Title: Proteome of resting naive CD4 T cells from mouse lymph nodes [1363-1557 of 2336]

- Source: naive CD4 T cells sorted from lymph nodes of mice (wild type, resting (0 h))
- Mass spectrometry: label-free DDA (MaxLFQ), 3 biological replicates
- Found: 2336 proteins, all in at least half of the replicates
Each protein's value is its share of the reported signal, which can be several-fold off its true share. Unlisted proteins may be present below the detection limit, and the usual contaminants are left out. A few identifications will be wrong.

Rab21 (Ras-related protein Rab-21): 22 ppm; Gatad2b (Transcriptional repressor p66-beta): 22 ppm; Dpm1 (Dolichol-phosphate mannosyltransferase subunit 1): 22 ppm; Tecr (Very-long-chain enoyl-CoA reductase): 22 ppm; Lamtor1 (Ragulator complex protein LAMTOR1): 22 ppm; Pcmt1 (Protein-L-isoaspartate(D-aspartate) O-methyltransferase): 22 ppm; Copg1 (Coatomer subunit gamma-1): 22 ppm; Ppp1cb (Serine/threonine-protein phosphatase PP1-beta catalytic subunit): 22 ppm; Nifk (MKI67 FHA domain-interacting nucleolar phosphoprotein): 22 ppm; Nop16 (Nucleolar protein 16): 22 ppm; Map4 (Microtubule-associated protein 4): 22 ppm; Ubap2l (Ubiquitin-associated protein 2-like): 21 ppm; Ndufa5 (NADH dehydrogenase [ubiquinone] 1 alpha subcomplex subunit 5): 21 ppm; Sf3b5 (Splicing factor 3B subunit 5): 21 ppm; Aip (AH receptor-interacting protein): 21 ppm; Slc44a2 (Choline transporter-like protein 2): 21 ppm; Get3 (ATPase GET3): 21 ppm; Hoxd4/Hoxb4/Hoxc4/… (Homeobox protein Hox-D4): 21 ppm; Rps29 (Small ribosomal subunit protein uS14): 21 ppm; Ubxn1 (UBX domain-containing protein 1): 21 ppm; Pum3 (Pumilio homolog 3): 21 ppm; Pus1 (Pseudouridylate synthase 1 homolog): 21 ppm; Snx12 (Sorting nexin-12): 21 ppm; Mboat7 (Membrane-bound acylglycerophosphatidylinositol O-acyltransferase MBOAT7): 21 ppm; Wdr12 (Ribosome biogenesis protein WDR12): 21 ppm; Pbdc1 (Protein PBDC1): 21 ppm; Nucb1 (Nucleobindin-1): 21 ppm; Gimap1 (GTPase IMAP family member 1): 21 ppm; Znf318 (Zinc finger protein 318): 21 ppm; Yy1 (Transcriptional repressor protein YY1): 21 ppm.
Safb2 (Scaffold attachment factor B2): 21 ppm; Itsn2 (Intersectin-2): 21 ppm; Ptpn2 (Tyrosine-protein phosphatase non-receptor type 2): 21 ppm; Ap2a2 (AP-2 complex subunit alpha-2): 21 ppm; Xrn1 (5'-3' exoribonuclease 1): 21 ppm; Flnb (Filamin-B): 21 ppm; Cdkn1b (Cyclin-dependent kinase inhibitor 1B): 21 ppm; Gnl3 (Guanine nucleotide-binding protein-like 3): 20 ppm; Stt3b (Dolichyl-diphosphooligosaccharide--protein glycosyltransferase subunit STT3B): 20 ppm; Ctsz (Cathepsin Z): 20 ppm; Ctss (Cathepsin S): 20 ppm; Rela (Transcription factor p65): 20 ppm; Wdr46 (WD repeat-containing protein 46): 20 ppm; Tmem43 (Transmembrane protein 43): 20 ppm; Acp1 (Low molecular weight phosphotyrosine protein phosphatase): 20 ppm; Ap2b1 (AP-2 complex subunit beta): 20 ppm; Mat2b (Methionine adenosyltransferase 2 subunit beta): 20 ppm; Ppp6r3 (Serine/threonine-protein phosphatase 6 regulatory subunit 3): 20 ppm; Efhd2 (EF-hand domain-containing protein D2): 20 ppm; Plcg1 (1-phosphatidylinositol 4,5-bisphosphate phosphodiesterase gamma-1): 20 ppm; Hibch (3-hydroxyisobutyryl-CoA hydrolase, mitochondrial): 20 ppm; Xab2 (Pre-mRNA-splicing factor SYF1): 20 ppm; Cpsf1 (Cleavage and polyadenylation specificity factor subunit 1): 20 ppm; Prkch (Protein kinase C eta type): 20 ppm; Atp1b3 (Sodium/potassium-transporting ATPase subunit beta-3): 20 ppm; Clip1 (CAP-Gly domain-containing linker protein 1): 20 ppm; Exosc2 (Exosome complex component RRP4): 20 ppm; Exosc10 (Exosome complex component 10): 20 ppm; Lyar (Cell growth-regulating nucleolar protein): 20 ppm; Ighg2c (Ig gamma-2A chain C region secreted form): 20 ppm.
Exosc8 (Exosome complex component RRP43): 20 ppm; Umps (Uridine 5'-monophosphate synthase): 20 ppm; Tiprl (TIP41-like protein): 20 ppm; Sltm (SAFB-like transcription modulator): 19 ppm; Clec2d (C-type lectin domain family 2 member D): 19 ppm; Acaa1a/Acaa1b (3-ketoacyl-CoA thiolase A, peroxisomal): 19 ppm; Acsf2 (Medium-chain acyl-CoA ligase ACSF2, mitochondrial): 19 ppm; Eed (Polycomb protein EED): 19 ppm; Idh3g (Isocitrate dehydrogenase [NAD] subunit gamma 1, mitochondrial): 19 ppm; Cab39 (Calcium-binding protein 39): 19 ppm; Tomm70 (Mitochondrial import receptor subunit TOM70): 19 ppm; Pak1ip1 (p21-activated protein kinase-interacting protein 1): 19 ppm; Nras/Hras (GTPase NRas): 19 ppm; Gnpnat1 (Glucosamine 6-phosphate N-acetyltransferase): 19 ppm; Ndufs7 (NADH dehydrogenase [ubiquinone] iron-sulfur protein 7, mitochondrial): 19 ppm; Sf3b4 (Splicing factor 3B subunit 4): 19 ppm; Npepl1 (Probable aminopeptidase NPEPL1): 19 ppm; Cbfb (Core-binding factor subunit beta): 19 ppm; Inpp5b (Type II inositol 1,4,5-trisphosphate 5-phosphatase): 19 ppm; Sec24c (SEC24 homolog C, COPII coat complex component): 19 ppm; Akap13 (A-kinase anchor protein 13): 19 ppm; Thyn1 (Thymocyte nuclear protein 1): 19 ppm; Cops6 (COP9 signalosome complex subunit 6): 19 ppm; Pmpca (Mitochondrial-processing peptidase subunit alpha): 19 ppm; Abcb7 (Iron-sulfur clusters transporter ABCB7, mitochondrial): 19 ppm; Actr1a (Alpha-centractin): 18 ppm; Cops5 (COP9 signalosome complex subunit 5): 18 ppm; Ssbp1 (Single-stranded DNA-binding protein, mitochondrial): 18 ppm; Hsdl1 (Inactive hydroxysteroid dehydrogenase-like protein 1): 18 ppm; Mfap1 (Microfibrillar-associated protein 1): 18 ppm.
Zranb2 (Zinc finger Ran-binding domain-containing protein 2): 18 ppm; Lzic (Protein LZIC): 18 ppm; Tfam (Transcription factor A, mitochondrial): 18 ppm; Hdhd5 (Haloacid dehalogenase-like hydrolase domain-containing 5): 18 ppm; Uqcrh (Cytochrome b-c1 complex subunit 6, mitochondrial): 18 ppm; Acap1 (Arf-GAP with coiled-coil, ANK repeat and PH domain-containing protein 1): 18 ppm; Ddi2 (Protein DDI1 homolog 2): 18 ppm; Pdlim2 (PDZ and LIM domain protein 2): 18 ppm; Jpt1 (Jupiter microtubule associated homolog 1): 18 ppm; Fyn (Tyrosine-protein kinase Fyn): 18 ppm; Denr (Density-regulated protein): 18 ppm; Seh1l (Nucleoporin SEH1): 18 ppm; Gfus (GDP-L-fucose synthase): 18 ppm; Apoh (Beta-2-glycoprotein 1): 18 ppm; Sacm1l (Phosphatidylinositol-3-phosphatase SAC1): 17 ppm; Nol11 (Nucleolar protein 11): 17 ppm; Ctsc (Dipeptidyl peptidase 1): 17 ppm; Isg15 (Ubiquitin-like protein ISG15): 17 ppm; Dnajc2 (DnaJ homolog subfamily C member 2): 17 ppm; Hspb1 (Heat shock protein beta-1): 17 ppm; Naa10 (N-alpha-acetyltransferase 10): 17 ppm; Ndufb7 (NADH dehydrogenase [ubiquinone] 1 beta subcomplex subunit 7): 17 ppm; Vps28 (Vacuolar protein sorting-associated protein 28 homolog): 17 ppm; Gphn (Gephyrin): 17 ppm; Jagn1 (Protein jagunal homolog 1): 17 ppm; Vps4b (Vacuolar protein sorting-associated protein 4B): 17 ppm; Rock1 (Rho-associated protein kinase 1): 17 ppm; Arrb2 (Beta-arrestin-2): 17 ppm; Osgep (tRNA N6-adenosine threonylcarbamoyltransferase): 17 ppm; Ndufs8 (NADH dehydrogenase [ubiquinone] iron-sulfur protein 8, mitochondrial): 17 ppm.
Atg3 (Ubiquitin-like-conjugating enzyme ATG3): 17 ppm; Faf2 (FAS-associated factor 2): 17 ppm; Ppil4 (Peptidyl-prolyl cis-trans isomerase-like 4): 17 ppm; Sash3 (SAM and SH3 domain-containing protein 3): 17 ppm; Msh6 (DNA mismatch repair protein Msh6): 17 ppm; Krr1 (KRR1 small subunit processome component homolog): 17 ppm; Zbtb8os (Protein archease): 17 ppm; Gtpbp1 (GTP-binding protein 1): 17 ppm; Mbd2 (Methyl-CpG-binding domain protein 2): 17 ppm; Prpf38a (Pre-mRNA-splicing factor 38A): 17 ppm; Aimp2 (Aminoacyl tRNA synthase complex-interacting multifunctional protein 2): 17 ppm; Cds2 (Phosphatidate cytidylyltransferase 2): 17 ppm; Hdgfl2 (Hepatoma-derived growth factor-related protein 2): 17 ppm; Nipsnap1 (Protein NipSnap homolog 1): 17 ppm; Hsd17b12 (Very-long-chain 3-oxoacyl-CoA reductase): 17 ppm; Exosc6 (Exosome complex component MTR3): 17 ppm; Fdps (Farnesyl pyrophosphate synthase): 17 ppm; B4galnt1 (Beta-1,4 N-acetylgalactosaminyltransferase 1): 17 ppm; Exosc9 (Exosome complex component RRP45): 17 ppm; Pycr2 (Pyrroline-5-carboxylate reductase 2): 17 ppm; Larp1 (La-related protein 1): 16 ppm; Cybc1 (Cytochrome b-245 chaperone 1): 16 ppm; Stat6 (Signal transducer and transcription activator 6): 16 ppm; Rrp1 (Ribosomal RNA processing protein 1 homolog A): 16 ppm; Cmtr1 (Cap-specific mRNA (nucleoside-2'-O-)-methyltransferase 1): 16 ppm; Prkd2 (Serine/threonine-protein kinase D2): 16 ppm; Rcn2 (Reticulocalbin-2): 16 ppm; Cwc22 (Pre-mRNA-splicing factor CWC22 homolog): 16 ppm; Ctsb (Cathepsin B): 16 ppm; Wdr3 (WD repeat-containing protein 3): 16 ppm.
Atp6v1b2 (V-type proton ATPase subunit B, brain isoform): 16 ppm; Naa50 (N-alpha-acetyltransferase 50): 16 ppm; Ppp2r1b (Serine/threonine-protein phosphatase 2A 65 kDa regulatory subunit A beta isoform): 16 ppm; Myo18a (Unconventional myosin-XVIIIa): 16 ppm; Rap2b/Rap2a (Ras-related protein Rap-2b): 16 ppm; Gpd1l (Glycerol-3-phosphate dehydrogenase 1-like protein): 16 ppm; Rnmt (mRNA cap guanine-N(7) methyltransferase): 16 ppm; Psmd9 (26S proteasome non-ATPase regulatory subunit 9): 16 ppm; Mogs (Mannosyl-oligosaccharide glucosidase): 16 ppm; Bpnt1 (3'(2'),5'-bisphosphate nucleotidase 1): 16 ppm; Rrp9 (U3 small nucleolar RNA-interacting protein 2): 16 ppm; Ilk (Scaffold protein ILK): 16 ppm; Rasa3 (Ras GTPase-activating protein 3): 16 ppm; Akr7a2 (Aflatoxin B1 aldehyde reductase member 2): 16 ppm; Gtf2b (Transcription initiation factor IIB): 16 ppm; Atrx (Transcriptional regulator ATRX): 16 ppm; Dffa (DNA fragmentation factor subunit alpha): 16 ppm; Armc10 (Armadillo repeat-containing protein 10): 16 ppm; Ptprcap (Protein tyrosine phosphatase receptor type C-associated protein): 16 ppm; Cdkn2aip (CDKN2A-interacting protein): 16 ppm; Trac (T-cell receptor alpha chain constant): 15 ppm; Smndc1 (Survival of motor neuron-related-splicing factor 30): 15 ppm; Prmt5 (Protein arginine N-methyltransferase 5): 15 ppm; Ppp1r18 (Phostensin): 15 ppm; Luc7l (Putative RNA-binding protein Luc7-like 1): 15 ppm; Eci2 (Enoyl-CoA delta isomerase 2): 15 ppm; Ubqln1 (Ubiquilin-1): 15 ppm; Cyb5b (Cytochrome b5 type B): 15 ppm; Ncbp2 (Nuclear cap-binding protein subunit 2): 15 ppm; Nae1 (NEDD8-activating enzyme E1 regulatory subunit): 15 ppm.
Lypla1 (Acyl-protein thioesterase 1): 15 ppm; Rbm28 (RNA-binding protein 28): 15 ppm; Glrx5 (Glutaredoxin-related protein 5, mitochondrial): 15 ppm; U2surp (U2 snRNP-associated SURP motif-containing protein): 15 ppm; Nop14 (Nucleolar protein 14): 15 ppm; Cltb (Clathrin light chain B): 15 ppm; Gna13 (Guanine nucleotide-binding protein subunit alpha-13): 15 ppm; Lipa (Lysosomal acid lipase/cholesteryl ester hydrolase): 15 ppm; Macf1 (Microtubule-actin cross-linking factor 1, isoforms 1/2/3/4): 15 ppm; Nup54 (Nuclear pore complex protein Nup54): 15 ppm; Tnfaip8l2 (Tumor necrosis factor alpha-induced protein 8-like protein 2): 15 ppm; Ikbkb (Inhibitor of nuclear factor kappa-B kinase subunit beta): 15 ppm; Thoc2 (THO complex subunit 2): 15 ppm; Hsdl2 (Hydroxysteroid dehydrogenase-like protein 2): 15 ppm; Lactb (Serine beta-lactamase-like protein LACTB, mitochondrial): 15 ppm.